Protein changes in Txnrd1-knockout versus wild-type mouse Pfa1 fibroblasts

Thioredoxin reductase 1 (Txnrd1) is a cytosolic selenoprotein that keeps thioredoxin reduced and so supports many thiol-dependent antioxidant systems. Knockout and parental Pfa1 mouse fibroblasts were compared without further treatment. Both were grown with liproxstatin-1 to prevent ferroptosis.

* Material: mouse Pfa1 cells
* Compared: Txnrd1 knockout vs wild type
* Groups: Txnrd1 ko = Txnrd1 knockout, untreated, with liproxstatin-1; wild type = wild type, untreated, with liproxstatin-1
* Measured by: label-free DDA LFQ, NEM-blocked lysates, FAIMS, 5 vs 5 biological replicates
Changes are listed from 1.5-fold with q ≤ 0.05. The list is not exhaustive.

Of 4335 proteins compared, 2 were higher and none lower in “Txnrd1 ko” than in “wild type”.

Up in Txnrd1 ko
* Aldehyde dehydrogenase, dimeric NADP-preferring (Aldh3a1): 22-fold, 5/5 agree, q=1e-05
* NAD(P)H dehydrogenase [quinone] 1 (Nqo1): 11-fold, 5/5 agree, q=3e-05

Two proteins pass: Aldh3a1 and Nqo1, both classic targets of the Nrf2 antioxidant response, which is known to be activated when thioredoxin reductase 1 is lost. Thioredoxin reductase 1 itself was barely detectable in the knockout.